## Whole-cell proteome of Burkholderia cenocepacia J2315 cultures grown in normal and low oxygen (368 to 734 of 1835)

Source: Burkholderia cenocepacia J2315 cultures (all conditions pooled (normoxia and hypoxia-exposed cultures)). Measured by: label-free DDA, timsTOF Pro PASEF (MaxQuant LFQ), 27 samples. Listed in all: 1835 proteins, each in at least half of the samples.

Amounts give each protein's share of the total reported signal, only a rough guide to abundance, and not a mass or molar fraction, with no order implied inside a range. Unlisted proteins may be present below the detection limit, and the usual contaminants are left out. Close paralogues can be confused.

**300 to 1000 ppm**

| symbol | protein |
| --- | --- |
| accA | Acetyl-coenzyme A carboxylase carboxyl transferase subunit alpha |
| accB | Biotin carboxyl carrier protein of acetyl-CoA carboxylase |
| accC | Biotin carboxylase |
| accD | Acetyl-coenzyme A carboxylase carboxyl transferase subunit beta |
| aceB | Malate synthase |
| acnB | Aconitate hydratase B |
| acoD | Acetaldehyde dehydrogenase |
| ahpC | Alkyl hydroperoxide reductase C |
| ahpD | Alkyl hydroperoxide reductase AhpD |
| amn | AMP nucleosidase |
| argM | Acetylornithine aminotransferase |
| argS | Arginine--tRNA ligase |
| aroG | Phospho-2-dehydro-3-deoxyheptonate aldolase |
| asd | Aspartate-semialdehyde dehydrogenase |
| astB | N-succinylarginine dihydrolase |
| astD | N-succinylglutamate 5-semialdehyde dehydrogenase |
| atpG | ATP synthase gamma chain |
| atpH | ATP synthase subunit delta |
| bamD | Outer membrane protein assembly factor BamD |
| BCAL0008 | Two-component regulatory system, response regulator protein |
| BCAL0012 | Putative adenylate cyclase |
| BCAL0020 | Putative branched-chain amino acid ABC transporter periplasmic substrate binding protein |
| BCAL0077 | Putative oxidoreductase |
| BCAL0149 | Putative dienelactone hydrolase |
| BCAL0202 | Putative flavoprotein |
| BCAL0210 | TetR family regulatory protein |
| BCAL0296 | ABC transporter ATP-binding membrane protein |
| BCAL0327 | Metal-binding protein |
| BCAL0332 | Putative stringent starvation protein B |
| BCAL0348 | Putative type VI secretion system protein TssA |
| BCAL0349 | Putative outer membrane protein |
| BCAL0366 | Nitroreductase family protein |
| BCAL0388 | Putative monooxygenase |
| BCAL0460 | D-isomer specific 2-hydroxyacid dehydrogenase |
| BCAL0461 | LysR family regulatory protein |
| BCAL0487 | Endonuclease/exonuclease/phosphatase family protein |
| BCAL0542 | High-potential iron-sulfur protein |
| BCAL0555 | Putative transglycosylase |
| BCAL0650 | Putative pyruvate-flavodoxin oxidoreductase |
| BCAL0670 | Putative short chain dehydrogenase |
| BCAL0671 | Carbonic anhydrase |
| BCAL0678 | Putative membrane protein |
| BCAL0686 | Ureidoglycolate lyase |
| BCAL0704 | Serine-type D-Ala-D-Ala carboxypeptidase |
| BCAL0705 | Putative D-amino acid aminotransferase |
| BCAL0792 | Putative maleylacetoacetate isomerase |
| BCAL0858 | Putative exported protein |
| BCAL0870 | Putative oxidoreductase |
| BCAL0871 | HIT domain-containing protein |
| BCAL0884 | Putative acyl-CoA dehydrogenase oxidoreductase protein |
| BCAL0885 | 3-hydroxyacyl-CoA dehydrogenase |
| BCAL0886 | Putative 3-ketoacyl-CoA thiolase |
| BCAL0901 | Putative acyltransferase |
| BCAL0910 | Putative PhoH-family protein |
| BCAL0935 | Putative periplasmic cytochrome c protein |
| BCAL0971 | Ferredoxin |
| BCAL1233 | Putative heat shock Hsp20-related protein |
| BCAL1265 | CRM domain-containing protein |
| BCAL1288 | Family M23 peptidase |
| BCAL1294 | Phage_base_V domain-containing protein |
| BCAL1352 | Putative exported protein |
| BCAL1440 | LysR family regulatory protein |
| BCAL1441 | SirA-like protein |
| BCAL1465 | CBS domain-containing protein |
| BCAL1468 | Electron transfer flavoprotein-ubiquinone oxidoreductase |
| BCAL1494 | Putative monooxygenase |
| BCAL1496 | Putative exported protein |
| BCAL1504 | Pseudouridine synthase |
| BCAL1610 | Periplasmic cystine-binding protein |
| BCAL1664 | UPF0229 protein BCAL1664 |
| BCAL1752 | Abhydrolase_3 domain-containing protein |
| BCAL1798 | Putative exported protein |
| BCAL1799 | PGDYG protein |
| BCAL1818 | Metallo-beta-lactamase superfamily protein |
| BCAL1843 | ABC transporter ATP-binding protein |
| BCAL1872 | Putative nucleotide phosphoribosyltransferase |
| BCAL1882 | Putative membrane protein |
| BCAL1885 | Putative membrane protein |
| BCAL1934 | UDP-glucuronic acid decarboxylase |
| BCAL1937 | Putative phosphorous metabolism-related protein |
| BCAL1940 | DUF47 domain-containing protein |
| BCAL1954 | Putative exported protein |
| BCAL1961 | Putative exported protein |
| BCAL1985 | Putative exported isomerase |
| BCAL1992 | Putative acyl-CoA thioesterase |
| BCAL1993 | Putative peptidyl-prolyl cis-trans isomerase |
| BCAL2018 | Putative acetylornithine deacetylase |
| BCAL2022 | PspA/IM30 family protein |
| BCAL2072 | Putative membrane protein |
| BCAL2100 | Putative aminotransferase |
| BCAL2162 | Peptidylprolyl isomerase |
| BCAL2166 | Putative lipoprotein |
| BCAL2176 | Putative Hsp33 chaperonin |
| BCAL2177 | Putative lipoprotein |
| BCAL2196 | Iron-binding protein IscA |
| BCAL2207 | Dihydrolipoyl dehydrogenase |
| BCAL2211 | Two-component regulatory system, response regulator protein |
| BCAL2225 | Rhodanese domain-containing protein |
| BCAL2229 | Putative exported protein |
| BCAL2237 | Putative aminotransferase |
| BCAL2287 | Fumarate hydratase class I |
| BCAL2301 | Putative exported protein |
| BCAL2325 | MaoC-like domain-containing protein |
| BCAL2340 | Putative NADH dehydrogenase I chain E |
| BCAL2396 | DUF469 family protein |
| BCAL2446 | Putative aminotransferase |
| BCAL2447 | Endoribonuclease L-PSP family protein |
| BCAL2607 | Putative exported protein |
| BCAL2628 | Putative porphyrin biosynthesis related protein |
| BCAL2629 | Putative bifunctional protein (Uroporphyrin-III C-methyltransferase and uroporphyrinogen-III synthase transmembrane protein) |
| BCAL2641 | Putative ornithine decarboxylase |
| BCAL2644 | Iron-sulfur cluster carrier protein |
| BCAL2649 | DUF3460 family protein |
| BCAL2653 | ParA family ATPase |
| BCAL2667 | Cell division protein ZapA |
| BCAL2721 | NOL1/NOP2/Sun family protein |
| BCAL2732 | Cold shock-like protein |
| BCAL2733 | Putative multicopper oxidase |
| BCAL2936 | Putative exported protein |
| BCAL2992 | Putative lipoprotein |
| BCAL2993 | Aminopeptidase N |
| BCAL3166 | Putative lipoprotein |
| BCAL3191 | Putative glutaryl-CoA dehydrogenase |
| BCAL3198 | Putative short-chain dehydrogenase |
| BCAL3319 | Polyketide cyclase |
| BCAL3332 | Aminopeptidase P |
| BCAL3342 | Putative phosphoglycerate mutase |
| BCAL3451 | AAA domain-containing protein |
| BCAM0049 | CRP family regulatory protein |
| BCAM0219 | Putative haemagglutinin-related autotransporter protein |
| BCAM0220 | Putative outer membrane protein |
| BCAM0285 | Nitroreductase domain-containing protein |
| BCAM0292 | Putative universal stress protein |
| BCAM0300 | Metallo-beta-lactamase superfamily protein |
| BCAM0308 | Glutamyl-tRNA amidotransferase |
| BCAM0316 | YtkA domain-containing protein |
| BCAM0580 | Putative cyclic-di-GMP signaling protein |
| BCAM0600 | DUF2760 domain-containing protein |
| BCAM0649 | LysR family regulatory protein |
| BCAM0810 | Putative aromatic oxygenase |
| BCAM0818 | Putative aldehyde dehydrogenase |
| BCAM0835 | AraC family regulatory protein |
| BCAM0892 | Putative molybdate-binding periplasmic protein |
| BCAM0906 | Putative dienelactone hydrolase family protein |
| BCAM0907 | Sulfurtransferase |
| BCAM0910 | Putative geranyltranstransferase |
| BCAM0944 | Putative lipoprotein |
| BCAM1003 | Putative epimerase |
| BCAM1244 | Putative phosphonopyruvate decarboxylase |
| BCAM1293 | ABC transporter, substrate-binding protein |
| BCAM1351 | Putative regulatory protein |
| BCAM1502 | DUF3562 domain-containing protein |
| BCAM1576 | Phospholipase C |
| BCAM1591 | Putative pyridoxal-phosphate dependent enzyme |
| BCAM1619 | Putative DNA-binding cold-shock protein |
| BCAM1737 | Putative exported glycoprotein |
| BCAM1743 | Periplasmic solute-binding protein |
| BCAM1857 | Urea amidohydrolase |
| BCAM1926 | Inosine-5-monophosphate dehydrogenase |
| BCAM1928 | Putative transcription elongation factor |
| BCAM1957 | ABC transporter ATP-binding protein |
| BCAM2005A | Putative entericidin |
| BCAM2149 | Metallo peptidase, subfamily M20A |
| BCAM2196 | Putative acyl-CoA dehydrogenase |
| BCAM2246 | LysR family regulatory protein |
| BCAM2350 | ABC transporter ATP-binding protein |
| BCAM2381 | Putative ABC transport system, exported protein |
| BCAM2432 | Putative biotin-dependent carboxyl transferase |
| BCAM2433 | Putative acyl-CoA dehydrogenase |
| BCAM2477 | Serine peptidase, family S10 |
| BCAM2478 | Serine-carboxyl peptidase |
| BCAM2556 | Putative purine nucleoside permease |
| BCAM2561 | Putative 4-aminobutyrate aminotransferase |
| BCAM2595 | Putative carboxymuconolactone dehydrogenase family protein |
| BCAM2619 | Succinylglutamate desuccinylase/aspartoacylase family protein |
| BCAM2644 | Putative glutathione S-transferase |
| BCAM2681 | Putative lipoprotein |
| BCAM2813 | ATP-dependent protease |
| BCAM2840 | Putative NADPH-dependent FMN reductase |
| BCAS0132 | Putative amidinohydrolase |
| BCAS0737 | Putative acetyl-CoA acetyltransferase |
| BCAS0763 | Putative dienelactone hydrolase family protein |
| bceC | UDP-glucose 6-dehydrogenase |
| BceJ2315_00010 | Putative glutamate--cysteine ligase 2 |
| BceJ2315_08000 | Nucleotide-binding protein BceJ2315_08000 |
| BceJ2315_23480 | Probable transcriptional regulatory protein BceJ2315_23480 |
| BceJ2315_62050 | UPF0502 protein BceJ2315_62050 |
| bfr | Bacterioferritin |
| bkdA1 | 2-oxoisovalerate dehydrogenase subunit alpha |
| carA | Carbamoyl-phosphate synthase small chain |
| carB | Carbamoyl-phosphate synthase large chain |
| clpA | Putative ATP-dependent Clp protease ATP-binding subunit |
| clpX | ATP-dependent Clp protease ATP-binding subunit ClpX |
| ctaD | Cytochrome c oxidase subunit 1 |
| cydB | Cytochrome d ubiquinol oxidase subunit II |
| cyoB | Ubiquinol oxidase polypeptide I |
| cysI | Putative sulfite reductase |
| dadX | Alanine racemase |
| dapB | 4-hydroxy-tetrahydrodipicolinate reductase |
| ddl | D-alanine--D-alanine ligase |
| dnaX | DNA polymerase III subunit gamma/tau |
| dppA | Putative periplasmic dipeptide transport protein |
| dxs | 1-deoxy-D-xylulose-5-phosphate synthase |
| ettA | Energy-dependent translational throttle protein EttA |
| fabG1 | 3-oxoacyl-[acyl-carrier-protein] reductase |
| fabV | Enoyl-[acyl-carrier-protein] reductase [NADH] |
| fadD | Long-chain-fatty-acid--CoA ligase |
| fdx | 2Fe-2S ferredoxin |
| ftsH | ATP-dependent zinc metalloprotease FtsH |
| fumC | Fumarate hydratase class II |
| fur | Ferric uptake regulation protein |
| gabD | Putative succinate-semialdehyde dehydrogenase |
| galE | UDP-glucose 4-epimerase |
| gatB | Aspartyl/glutamyl-tRNA(Asn/Gln) amidotransferase subunit B |
| ggt2 | Glutathione hydrolase proenzyme |
| glcG | GlcG protein |
| glmS2 | Glutamine--fructose-6-phosphate aminotransferase [isomerizing] |
| glnB2 | Nitrogen regulatory protein P-II 2 |
| glt1 | Glutamate synthase large subunit |
| glt2 | Glutamate synthase small subunit |
| gltX | Glutamate--tRNA ligase |
| glyS | Glycine--tRNA ligase beta subunit |
| gpmA | 2,3-bisphosphoglycerate-dependent phosphoglycerate mutase |
| gshB | Glutathione synthetase |
| guaA | GMP synthase [glutamine-hydrolyzing] |
| gyrA | DNA gyrase subunit A |
| gyrB | DNA gyrase subunit B |
| hemE | Uroporphyrinogen decarboxylase |
| hflK | Protein HflK |
| hisB | Imidazoleglycerol-phosphate dehydratase |
| hisD | Histidinol dehydrogenase |
| hisI | Phosphoribosyl-AMP cyclohydrolase |
| hisS | Histidine--tRNA ligase |
| hldD | ADP-L-glycero-D-manno-heptose-6-epimerase |
| hmgA | Homogentisate 1,2-dioxygenase |
| hom | Homoserine dehydrogenase |
| hprK | HPr kinase/phosphorylase |
| hslU | ATP-dependent protease ATPase subunit HslU |
| hutH | Histidine ammonia-lyase |
| ilvD | Dihydroxy-acid dehydratase |
| ilvH | Acetolactate synthase small subunit |
| ilvI | Acetolactate synthase |
| infA | Translation initiation factor IF-1 |
| ispH | 4-hydroxy-3-methylbut-2-enyl diphosphate reductase |
| leuC1 | 3-isopropylmalate dehydratase large subunit |
| leuS | Leucine--tRNA ligase |
| lgt | Phosphatidylglycerol--prolipoprotein diacylglyceryl transferase |
| lolA | Outer-membrane lipoprotein carrier protein |
| lpdV | Dihydrolipoyl dehydrogenase |
| lptD | LPS-assembly protein LptD |
| lpxA | Acyl-[acyl-carrier-protein]--UDP-N-acetylglucosamine O-acyltransferase |
| lysS | Lysine--tRNA ligase |
| maeB | NADP-dependent malic enzyme |
| metF | Methylenetetrahydrofolate reductase |
| metG | Methionine--tRNA ligase |
| miaB | tRNA-2-methylthio-N(6)-dimethylallyladenosine synthase |
| minD | Septum site-determining protein MinD |
| mmsB | 3-hydroxyisobutyrate dehydrogenase |
| mpl | UDP-N-acetylmuramate--L-alanyl-gamma-D-glutamyl-meso-2,6-diaminoheptandioate ligase |
| msrA | Peptide methionine sulfoxide reductase MsrA |
| msrB | Peptide methionine sulfoxide reductase MsrB |
| msrP | Protein-methionine-sulfoxide reductase catalytic subunit MsrP |
| nrdB | Ribonucleoside-diphosphate reductase subunit beta |
| nuoD | NADH-quinone oxidoreductase subunit D |
| nuoF | NADH-quinone oxidoreductase subunit F |
| nuoI | NADH-quinone oxidoreductase subunit I |
| nuoJ | NADH-quinone oxidoreductase subunit J |
| nusA | Transcription termination/antitermination protein NusA |
| orbE | Ornibactin biosynthesis ABC transport protein |
| orbF | Ornibactin synthetase F |
| orbG | Putative dioxygenase |
| orbI | Ornibactin biosynthesis non-ribosomal peptide synthase |
| otsB | Trehalose 6-phosphate phosphatase |
| paaH | 3-hydroxybutyryl-CoA dehydrogenase |
| paaI | Phenylacetic acid degradation protein PaaI |
| paaK | Phenylacetate-coenzyme A ligase |
| pcnB | Poly(A) polymerase I |
| petA | Ubiquinol-cytochrome c reductase iron-sulfur subunit |
| phbC | Poly-beta-hydroxybutyrate polymerase |
| pheS | Phenylalanine--tRNA ligase alpha subunit |
| pncB | Nicotinate phosphoribosyltransferase |
| polA | DNA polymerase I |
| poxB | Pyruvate dehydrogenase [ubiquinone] |
| proA | Gamma-glutamyl phosphate reductase |
| proS | Proline--tRNA ligase |
| prpB | 2-methylisocitrate lyase |
| purC | Phosphoribosylaminoimidazole-succinocarboxamide synthase |
| purD | Phosphoribosylamine--glycine ligase |
| purM | Phosphoribosylformylglycinamidine cyclo-ligase |
| purT | Formate-dependent phosphoribosylglycinamide formyltransferase |
| putA | Bifunctional protein PutA |
| pvdA | Putative L-ornithine 5-monooxygenase |
| pykA | Pyruvate kinase |
| pyrC | Dihydroorotase |
| pyrD | Dihydroorotate dehydrogenase (quinone) |
| pyrH | Uridylate kinase |
| qor | Quinone oxidoreductase |
| rhlE | Putative ATP-dependent RNA helicase RhlE |
| ribD | Riboflavin biosynthesis protein RibD |
| ribE | Riboflavin synthase alpha chain |
| rlmB | 23S rRNA (guanosine-2-O-)-methyltransferase RlmB |
| rne1 | Ribonuclease E |
| rnr | Ribonuclease R |
| rpe | Ribulose-phosphate 3-epimerase |
| rpiA | Ribose-5-phosphate isomerase A |
| rplT | Large ribosomal subunit protein bL20 |
| rplV | Large ribosomal subunit protein uL22 |
| rpmG | Large ribosomal subunit protein bL33 |
| rpoD | RNA polymerase sigma factor RpoD |
| rpsR | Small ribosomal subunit protein bS18 |
| rpsS | Small ribosomal subunit protein uS19 |
| rsfS | Ribosomal silencing factor RsfS |
| sbp | Sulfate-binding protein |
| secD | Protein translocase subunit SecD |
| secF | Protein-export membrane protein SecF |
| secY | Protein translocase subunit SecY |
| smc | Chromosome partition protein Smc |
| sodC | Superoxide dismutase SodC |
| ssb | Single-stranded DNA-binding protein |
| suhB | Putative Nus factor SuhB |
| tatA | Sec-independent protein translocase protein TatA |
| thrS | Threonine--tRNA ligase |
| tldD | Putative DNA gyrase control protein |
| trpA | Tryptophan synthase alpha chain |
| trpE | Anthranilate synthase component 1 |
| trpS | Tryptophan--tRNA ligase |
| tyrZ | Tyrosine--tRNA ligase |
| ubiK | Ubiquinone biosynthesis accessory factor UbiK |
| upp | Uracil phosphoribosyltransferase |
| uvrA | UvrABC system protein A |
| valS | Valine--tRNA ligase |
| xerC | Tyrosine recombinase XerC |
| ychF | Ribosome-binding ATPase YchF |
| yidC | Membrane protein insertase YidC |
| zmpA | Neutral metalloproteinase |
| zwf | Glucose-6-phosphate 1-dehydrogenase |

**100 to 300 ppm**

| symbol | description |
| --- | --- |
| BCAL0804 | Putative membrane protein |
| BCAL1488 | MerR family regulatory protein |
| BCAL1639 | Putative oxidoreductase |
| BCAL1936 | Thioredoxin peroxidase |
| BCAL2292 | Putative bipolymer transport protein |
| BCAL2687 | Putative lipoprotein |
| BCAL3514 | Outer membrane efflux protein |
| BCAL3529 | Putative cobalamin synthesis protein/P47K |
| BCAM0278 | Putative heat shock protein |
| BCAM1412 | Inclusion body protein |
| BCAM2642 | HIT domain-containing protein |
| BCAM2721 | Uncharacterized protein |
| BCAS0610 | Putative acyl-CoA dehydrogenase |
| betB | Betaine aldehyde dehydrogenase |
| bkdB | Dihydrolipoamide acetyltransferase component of pyruvate dehydrogenase complex |
| cysS | Cysteine--tRNA ligase |
| hflC | Protein HflC |
| hisJ | Periplasmic histidine-binding protein |
| huvA | Putative heme receptor protein |
| ileS | Isoleucine--tRNA ligase |
| ispB | Octaprenyl-diphosphate synthase |
| kdsA | 2-dehydro-3-deoxyphosphooctonate aldolase |
| lptA | Lipopolysaccharide export system protein LptA |
| obg | GTPase Obg |
| petC | Cytochrome c1 |
| purE | N5-carboxyaminoimidazole ribonucleotide mutase |
| pyrX | Dihydroorotase-like protein |
| ribB | 3,4-dihydroxy-2-butanone 4-phosphate synthase |
| serC | Phosphoserine aminotransferase |
| thyA | Thymidylate synthase |
| trpC | Indole-3-glycerol phosphate synthase |